Title: Sus scrofa SKIC8, Superkiller complex protein 8

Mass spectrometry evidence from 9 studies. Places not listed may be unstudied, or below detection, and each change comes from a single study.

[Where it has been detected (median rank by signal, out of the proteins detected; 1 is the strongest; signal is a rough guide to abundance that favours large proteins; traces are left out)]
  anterior pituitary cells; no. 1700 of 6400 (1 study)
  pancreas; no. 1700 of 6000 (1 study)
  lung; no. 1500 of 4200 (2 studies)
  skeletal muscle; no. 1500 of 3000 (1 study)
  lung lower lobe; no. 1600 of 3200 (1 study)
  cerebral cortex; no. 2000 of 4600 (1 study)
  lung upper lobe; no. 1600 of 2900 (1 study)
  airway leukocytes; no. 1500 of 2400 (1 study)
  caudate nucleus; no. 2400 of 5100 (1 study)
  granulosa cells; no. 2200 of 3100 (1 study)
  longissimus dorsi muscle; no. 3100 of 5100 (1 study)